# Sorting nexin-1 (SNX1) in Sus scrofa [A0A480LB97]

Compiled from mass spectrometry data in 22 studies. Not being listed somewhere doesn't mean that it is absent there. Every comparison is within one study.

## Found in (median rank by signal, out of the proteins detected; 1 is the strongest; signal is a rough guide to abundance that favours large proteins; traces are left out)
- granulosa cells | rank 350 of 4300 (1 study)
- endometrium | rank 710 of 5100 (1 study)
- pancreatic ductal organoids | rank 1100 of 8300 (1 study)
- anterior pituitary cells | rank 1100 of 6400 (1 study)
- airway leukocytes | rank 740 of 2400 (1 study)
- lung lower lobe | rank 900 of 3200 (1 study)
- lung upper lobe | rank 890 of 2900 (1 study)
- cerebral cortex | rank 1100 of 4600 (1 study)
- lung | rank 1200 of 4600 (1 study)
- caudate nucleus | rank 1300 of 5100 (1 study)
- pituitary gland | rank 1500 of 6400 (1 study)
- lung | rank 1200 of 4200 (2 studies, 770 to 1700)
- left ventricle | rank 1400 of 5000 (1 study)
- kidney | rank 1100 of 3300 (1 study)
- right atrium | rank 1400 of 5200 (1 study)
- left atrium | rank 1500 of 5200 (1 study)
- right ventricle | rank 1500 of 5000 (1 study)
- longissimus dorsi muscle | rank 1500 of 5100 (1 study)
- heart left ventricle | rank 1300 of 3500 (1 study)
- peripheral blood mononuclear cells | rank 1200 of 2800 (1 study)
- pancreas | rank 1800 of 6500 (2 studies, 1400 to 2300)
- stomach fundus | rank 1100 of 2400 (1 study)
- liver | rank 1800 of 5600 (1 study)
- IPEC-J2 cells (Sus scrofa with Salmonella enterica) | rank 1100 of 2100 (1 study)
- jejunum | rank 1500 of 3500 (1 study)
- duodenum | rank 1500 of 3500 (1 study)
- IPEC-J2 cells | rank 1200 of 2000 (1 study)
- stomach pylorus | rank 1500 of 3000 (1 study)
- distal colon | rank 1600 of 3200 (1 study)
- breast | rank 1400 of 2200 (1 study)
- skeletal muscle | rank 2000 of 3000 (1 study)

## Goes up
- Duchenne muscular dystrophy model (DMD exon 52 deletion) vs wild type [skeletal muscle (tibialis cranialis) of 3.5-month-old pigs]: 1.7x (n=3)